# CLB3, G2/mitotic-specific cyclin-3, Saccharomyces cerevisiae

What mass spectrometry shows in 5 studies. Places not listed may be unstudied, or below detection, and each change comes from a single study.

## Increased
* tunicamycin (4 h) vs untreated — wild-type Saccharomyces cerevisiae cells grown in SCD medium — quantified only in WT tunicamycin 4 h (n=4)
* 37 °C for 60 min vs 25 °C, Hsf1-depleted Msn2/4-deleted cells — Saccharomyces cerevisiae cells — quantified only in Mutant pellet 37C (n=3)

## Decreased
* 2 h glycerol at 37°C vs glucose, wild type — Saccharomyces cerevisiae BY4741 cells — 1.8-fold (n=4)

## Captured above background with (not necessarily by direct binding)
* Ama1-GFP pull-down in spo13Δ cells vs Esp1-GFP pull-down — anti-GFP pull-downs from meiotic Saccharomyces cerevisiae SK1 cells arrested at metaphase I (Cdc20 depleted) 8 h in sporulation medium — 16-fold (n=3)

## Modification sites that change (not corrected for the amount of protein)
* S61 phosphorylation (P24870): nitrogen starvation vs exponential growth, wild type — Saccharomyces cerevisiae wild-type cells grown in synthetic dextrose complete medium — 2.5-fold lower (n=6)